**putative late endosomal/lysosomal adaptor mapk and mtor activator 1 rhipicephalus pulchellus (A0A0K8RRY2), Ixodes ricinus**

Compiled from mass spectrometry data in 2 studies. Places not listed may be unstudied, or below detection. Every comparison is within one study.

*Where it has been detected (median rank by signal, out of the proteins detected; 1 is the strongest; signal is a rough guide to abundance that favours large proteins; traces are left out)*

  midgut | rank 300 of 740 (2 studies, 190 to 420)

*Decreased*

  3 days of feeding vs unfed, in midgut of adult female Ixodes ricinus ticks: 1.7-fold (n=3)
  11 days after detachment vs unfed, in midgut of adult female Ixodes ricinus ticks: 2.5-fold (n=3)